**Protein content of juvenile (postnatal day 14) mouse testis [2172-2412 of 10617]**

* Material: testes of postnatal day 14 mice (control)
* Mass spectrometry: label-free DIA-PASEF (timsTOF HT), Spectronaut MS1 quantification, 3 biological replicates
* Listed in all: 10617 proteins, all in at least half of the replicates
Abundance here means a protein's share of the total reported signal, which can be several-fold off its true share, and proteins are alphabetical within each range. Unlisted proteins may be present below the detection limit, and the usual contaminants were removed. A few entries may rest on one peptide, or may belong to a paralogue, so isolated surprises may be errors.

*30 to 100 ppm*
* Alpha- and gamma-adaptin-binding protein p34 (Aagab)
* 1-aminocyclopropane-1-carboxylate synthase-like protein 1 (Accs)
* Acyl-coenzyme A thioesterase 8 (Acot8)
* Peroxisomal acyl-coenzyme A oxidase 1 (Acox1)
* N-acyl-aliphatic-L-amino acid amidohydrolase (Acy1)
* Activity-dependent neuroprotector homeobox protein (Adnp)
* Afamin (Afm)
* Aldehyde dehydrogenase family 16 member A1 (Aldh16a1)
* Succinate-semialdehyde dehydrogenase, mitochondrial (Aldh5a1)
* AP-5 complex subunit beta-1 (Ap5b1)
* Apoptotic protease-activating factor 1 (Apaf1)
* Serum amyloid P-component (Apcs)
* Apolipoprotein C-III (Apoc3)
* Arf-GAP with Rho-GAP domain, ANK repeat and PH domain-containing protein 1 (Arap1)
* ADP-ribosylation factor GTPase-activating protein 1 (Arfgap1)
* Armadillo repeat-containing X-linked protein 3 (Armcx3)
* Aryl hydrocarbon receptor nuclear translocator (Arnt)
* ATPase family, AAA domain-containing 2B (Atad2b)
* ATPase family AAA domain-containing protein 3A (Atad3a)
* Sodium/potassium-transporting ATPase subunit beta-1 (Atp1b1)
* V-type proton ATPase subunit G 1 (Atp6v1g1)
* ATR-interacting protein (Atrip)
* D-beta-hydroxybutyrate dehydrogenase, mitochondrial (Bdh1)
* BMS1 homolog, ribosome assembly protein (Yeast) (Bms1)
* Bromodomain-containing protein 3 (Brd3)
* Mitotic checkpoint serine/threonine-protein kinase BUB1 (Bub1)
* Mitotic checkpoint serine/threonine-protein kinase BUB1 beta (Bub1b)
* C2 calcium-dependent domain-containing 4A (C2cd4a)
* Carbonic anhydrase 5B, mitochondrial (Ca5b)
* Adenylyl cyclase-associated protein 2 (Cap2)
* F-actin-uncapping protein LRRC16A (Carmil1)
* CD2 antigen cytoplasmic tail-binding protein 2 (Cd2bp2)
* Serine/threonine-protein kinase MRCK beta (Cdc42bpb)
* Cyclin-dependent kinase 10 (Cdk10)
* Cyclin-dependent kinase 11B (Cdk11b)
* CDKN2A-interacting protein (Cdkn2aip)
* Centrosomal protein of 70 kDa (Cep70)
* MICOS complex subunit Mic19 (Chchd3)
* Charged multivesicular body protein 1B2 (Chmp1b2)
* Protein CIP2A (Cip2a)
* Cytoskeleton-associated protein 4 (Ckap4)
* Creatine kinase M-type (Ckm)
* Clathrin interactor 1 (Clint1)
* CAP-Gly domain-containing linker protein 1 (Clip1)
* ATP-dependent Clp protease proteolytic subunit, mitochondrial (Clpp)
* Cytochrome c oxidase assembly factor 7 (Coa7)
* Bifunctional coenzyme A synthase (Coasy)
* Coatomer subunit beta (Copb1)
* COP9 signalosome complex subunit 3 (Cops3)
* Cytokine receptor-like factor 3 (Crlf3)
* Cystatin-C (Cst3)
* Cleavage stimulation factor subunit 2 (Cstf2)
* Cathepsin Z (Ctsz)
* Cullin-4A (Cul4a)
* Cytochrome b5 type B (Cyb5b)
* Cytochrome P450 7B1 (Cyp7b1)
* Protein DDI1 homolog 2 (Ddi2)
* ATP-dependent RNA helicase DDX19A (Ddx19a)
* Dehydrogenase/reductase SDR family member 4 (Dhrs4)
* Dehydrogenase/reductase SDR family member 7B (Dhrs7b)
* RNA helicase (Dhx16)
* Divergent protein kinase domain 1A (Dipk1a)
* DnaJ homolog subfamily A member 4 (Dnaja4)
* DnaJ homolog subfamily C member 3 (Dnajc3)
* dynamin GTPase (Dnm2)
* Dedicator of cytokinesis protein 5 (Dock5)
* Protein Dr1 (Dr1)
* D-aminoacyl-tRNA deacylase 1 (Dtd1)
* Thymidylate kinase (Dtymk)
* tRNA-dihydrouridine(47) synthase (Dus3l)
* Dynein light chain Tctex-type 3 (Dynlt3)
* Polycomb protein EED (Eed)
* Eukaryotic translation initiation factor 3 subunit H (Eif3h)
* Echinoderm microtubule-associated protein-like 4 (Eml4)
* Epidermal growth factor receptor substrate 15-like 1 (Eps15l1)
* Espin (Espn)
* Exosome complex component RRP45 (Exosc9)
* Acyl-CoA 6-desaturase (Fads2)
* Oxaloacetate tautomerase Fahd2a, mitochondrial (Fahd2a)
* Constitutive coactivator of PPAR-gamma-like protein 1 (FAM120A)
* Protein FAM3C (Fam3c)
* FAT atypical cadherin 1 (Fat1)
* Fetuin-B (Fetub)
* Four and a half LIM domains protein 3 (Fhl3)
* Filamin-C (Flnc)
* Fibronectin type-III domain-containing protein 3A (Fndc3a)
* Far upstream element (FUSE)-binding protein 3 (Fubp3)
* Glutamyl-tRNA(Gln) amidotransferase subunit B, mitochondrial (Gatb)
* Guanine nucleotide-binding protein subunit alpha-11 (Gna11)
* Golgin subfamily A member 3 (Golga3)
* Glycogen synthase kinase-3 alpha (Gsk3a)
* Histone H1t (H1-6)
* GDH/6PGL endoplasmic bifunctional protein (H6pd)
* HAUS augmin-like complex subunit 1 (Haus1)
* Hepatoma-derived growth factor-related protein 3 (Hdgfl3)
* Homeobox-containing protein 1 (Hmbox1)
* Non-histone chromosomal protein HMG-17 (Hmgn2)
* Very-long-chain 3-oxoacyl-CoA reductase (Hsd17b12)
* Basement membrane-specific heparan sulfate proteoglycan core protein (Hspg2)
* E3 ubiquitin-protein ligase HUWE1 (Huwe1)
* Ras GTPase-activating-like protein IQGAP1 (Iqgap1)
* Kelch repeat and BTB domain-containing protein 4 (Kbtbd4)
* Potassium channel tetramerisation domain-containing 14 (Kctd14)
* Lysine-specific histone demethylase 1A (Kdm1a)
* L-lactate dehydrogenase (Ldhal6b)
* Phospholysine phosphohistidine inorganic pyrophosphate phosphatase (Lhpp)
* LIM and senescent cell antigen-like-containing domain protein (Lims1)
* Lon protease homolog 2, peroxisomal (Lonp2)
* Lanosterol synthase (Lss)
* Meiosis 1 arrest protein (M1ap)
* Dual specificity mitogen-activated protein kinase kinase 1 (Map2k1)
* Mitogen-activated protein kinase 9 (Mapk9)
* Methylcrotonoyl-CoA carboxylase beta chain, mitochondrial (Mccc2)
* Mini-chromosome maintenance complex-binding protein (Mcmbp)
* Magnesium-dependent phosphatase 1 (Mdp1)
* Mediator of RNA polymerase II transcription subunit 1 (Med1)
* Mediator of RNA polymerase II transcription subunit 6 (Med6)
* Methionine aminopeptidase 1 (Metap1)
* Lactadherin (Mfge8)
* Migration and invasion enhancer 1 (Mien1)
* DNA mismatch repair protein Msh2 (Msh2)
* RNA-binding protein Musashi homolog 2 (Msi2)
* Peptide-methionine (R)-S-oxide reductase (Msrb3)
* Protein misato homolog 1 (Msto1)
* E3 ubiquitin-protein ligase MYCBP2 (Mycbp2)
* N-alpha-acetyltransferase 50 (Naa50)
* Neurobeachin (Nbea)
* NADH dehydrogenase [ubiquinone] 1 alpha subcomplex subunit 9, mitochondrial (Ndufa9)
* NADH dehydrogenase [ubiquinone] flavoprotein 1, mitochondrial (Ndufv1)
* Negative elongation factor D (Nelfcd)
* Protein Niban 1 (Niban1)
* Nucleolar and coiled-body phosphoprotein 1 (Nolc1)
* 7-methylguanosine phosphate-specific 5'-nucleotidase (Nt5c3b)
* Nuclear RNA export factor 1 (Nxf1)
* Nuclear RNA export factor 3 (Nxf3)
* RNA polymerase II-associated factor 1 homolog (Paf1)
* Bifunctional phosphoribosylaminoimidazole carboxylase/phosphoribosylaminoimidazole succinocarboxamide synthetase (Paics)
* PAS domain-containing serine/threonine-protein kinase (Pask)
* PAX-interacting protein 1 (Paxip1)
* Retinal rod rhodopsin-sensitive cGMP 3',5'-cyclic phosphodiesterase subunit delta (Pde6d)
* Pyridoxal-dependent decarboxylase domain-containing protein 1 (Pdxdc1)
* Pyridoxal kinase (Pdxk)
* Retrotransposon-derived protein PEG10 (Peg10)
* 6-phosphofructo-2-kinase/fructose-2,6-biphosphatase 3 (Pfkfb3)
* Serine/threonine-protein phosphatase PGAM5, mitochondrial (Pgam5)
* Phosphatidylinositol 4-kinase type 2-alpha (Pi4k2a)
* Phosphatidylinositol 4-phosphate 5-kinase type-1 alpha (Pip5k1a)
* Phosphatidylinositol transfer protein alpha isoform (Pitpna)
* Inactive phospholipase C-like protein 2 (Plcl2)
* Pyridoxal phosphate homeostasis protein (Plpbp)
* Mitochondrial-processing peptidase subunit beta (Pmpcb)
* Protein O-glucosyltransferase 2 (Poglut2)
* Protein O-glucosyltransferase 3 (Poglut3)
* DNA polymerase epsilon catalytic subunit A (Pole)
* DNA polymerase epsilon subunit 3 (Pole3)
* DNA-directed RNA polymerase I subunit RPA1 (Polr1a)
* DNA-directed RNA polymerases I and III subunit RPAC1 (Polr1c)
* Amidophosphoribosyltransferase (Ppat)
* Peptidyl-prolyl cis-trans isomerase E (Ppie)
* Protein phosphatase 1 regulatory subunit 7 (Ppp1r7)
* Protein phosphatase 1, regulatory subunit 9A (Ppp1r9a)
* Serine/threonine-protein phosphatase 4 regulatory subunit 3A (Ppp4r3a)
* cAMP-dependent protein kinase type II-alpha regulatory subunit (Prkar2a)
* Protein PRRC2A (Prrc2a)
* Exopolyphosphatase PRUNE1 (Prune1)
* Tyrosine-protein phosphatase non-receptor type 12 (Ptpn12)
* Peptidyl-tRNA hydrolase 2, mitochondrial (Ptrh2)
* Queuosine 5'-phosphate N-glycosylase/hydrolase (QNG1)
* Ras-related protein Rab-20 (Rab20)
* RAS p21 protein activator 1 (Rasa1)
* Splicing factor 45 (Rbm17)
* Regulator of chromosome condensation (Rcc1)
* RAB11-binding protein RELCH (Relch)
* GTP-binding protein Rheb (Rheb)
* Receptor-interacting serine/threonine-protein kinase 1 (Ripk1)
* E3 ubiquitin-protein ligase RNF114 (Rnf114)
* E3 ubiquitin-protein ligase RNF25 (Rnf25)
* Rho-associated protein kinase 2 (Rock2)
* Ribosomal L1 domain-containing protein 1 (Rsl1d1)
* Arginine/serine-rich coiled-coil protein 2 (Rsrc2)
* Deoxynucleoside triphosphate triphosphohydrolase SAMHD1 (Samhd1)
* Small COPII coat GTPase SAR1B (Sar1b)
* Sarcosine dehydrogenase, mitochondrial (Sardh)
* Saccharopine dehydrogenase-like oxidoreductase (Sccpdh)
* Serine dehydratase-like (Sdsl)
* Protein transport protein Sec23A (Sec23a)
* Septin-2 (Septin2)
* Alpha-1-antitrypsin 1-5 (Serpina1e)
* Leukocyte elastase inhibitor A (Serpinb1a)
* Serine/threonine-protein kinase Sgk3 (Sgk3)
* SHC-transforming protein 1 (Shc1)
* Protein Shroom4 (Shroom4)
* Superkiller complex protein 8 (Skic8)
* Mitochondrial glutamate carrier 1 (Slc25a22)
* Large neutral amino acids transporter small subunit 1 (Slc7a5)
* STE20-like serine/threonine-protein kinase (Slk)
* SWI/SNF complex subunit SMARCC1 (Smarcc1)
* Structural maintenance of chromosomes flexible hinge domain-containing protein 1 (Smchd1)
* Telomerase-binding protein EST1A (Smg6)
* Sphingomyelin phosphodiesterase 2 (Smpd2)
* Synaptosomal-associated protein 29 (Snap29)
* Small nuclear ribonucleoprotein Sm D3 (Snrpd3)
* Sorbitol dehydrogenase (Sord)
* Sperm-associated antigen 5 (Spag5)
* C-Jun-amino-terminal kinase-interacting protein 4 (Spag9)
* Spermatogenesis-associated serine-rich protein 2 (Spats2)
* Proto-oncogene tyrosine-protein kinase Src (Src)
* SRSF protein kinase 1 (Srpk1)
* Serine/threonine-protein kinase 31 (Stk31)
* Serine/threonine-protein kinase 4 (Stk4)
* Stomatin-like protein 2, mitochondrial (Stoml2)
* FACT complex subunit SPT16 (Supt16h)
* Transcription elongation factor SPT6 (Supt6h)
* Supervillin (Svil)
* Transport and Golgi organization protein 6 homolog (Tango6)
* TBC1 domain family member 4 (Tbc1d4)
* Tubulin-specific chaperone C (Tbcc)
* TATA box-binding protein-like 1 (Tbpl1)
* Treacle protein (Tcof1)
* Tudor and KH domain-containing protein (Tdrkh)
* Testis expressed gene 13 (Tex13b)
* Transforming growth factor beta receptor type 3 (Tgfbr3)
* THO complex subunit 7 homolog (Thoc7)
* Thymosin beta-10 (Tmsb10)
* Tenascin XB (Tnxb)
* Toll-interacting protein (Tollip)
* Torsin-1A-interacting protein 1 (Tor1aip1)
* TP53-binding protein 1 (Tp53bp1)
* Tetratricopeptide repeat protein 12 (Ttc12)
* Thioredoxin reductase 2, mitochondrial (Txnrd2)
* E3 ubiquitin-protein ligase UBR5 (Ubr5)
* E3 UFM1-protein ligase 1 (Ufl1)
* Vacuolar ATPase assembly protein VMA22 (Vma22)
* Vacuolar protein sorting-associated protein 4A (Vps4a)
* WD repeat domain 36 (Wdr36)
* WD repeat-containing protein 74 (Wdr74)
* Protein WWC2 (Wwc2)
* Pre-mRNA-splicing factor SYF1 (Xab2)
* Zinc finger protein 217 (Zfp217)
* Zinc finger, MYM domain-containing 1 (Zmym1)
* Centromere/kinetochore protein zw10 homolog (Zw10)